**gntK (Thermoresistant gluconokinase) in Escherichia coli [P46859]**

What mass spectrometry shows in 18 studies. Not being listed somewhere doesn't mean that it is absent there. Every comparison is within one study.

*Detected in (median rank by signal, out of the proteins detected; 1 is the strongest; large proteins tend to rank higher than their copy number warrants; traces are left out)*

* cultured cells [rank 950 of 2000 (14 studies, middle half 660 to 1100)]
* cultured cells (Escherichia coli with Piromyces finnis) [rank 890 of 1600 (1 study)]
* cultured cells (Escherichia coli with Escherichia virus T7) [rank 1700 of 2700 (1 study)]

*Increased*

* hfq deletion vs wild type, in Escherichia coli K-12 MG1655 cells grown in Gutnick minimal medium and nitrogen-starved for 24 h: 2.1-fold (n=3)
* 5x rnpA49 amplification vs rnpA49 parent, both at 30 C, in Escherichia coli K-12 MG1655 cultures: 1.4-fold (n=2)
* 5x rnpA49 amplification vs rnpA49 parent, both at 40 C, in Escherichia coli K-12 MG1655 cultures: 1.8-fold (n=2)

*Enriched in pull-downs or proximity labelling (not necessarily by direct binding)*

* DXPS pull-down vs blank control, in pull-downs from Escherichia coli MG1655 lysate with His-tag immobilized DXPS: 6-fold (n=3, technical repeats)
* DXPS-ABP 1 adduct pull-down vs biotin control, in pull-downs from Escherichia coli MG1655 lysate with immobilized DXPS-ABP 1 adducts: 2.6-fold (n=3, technical repeats)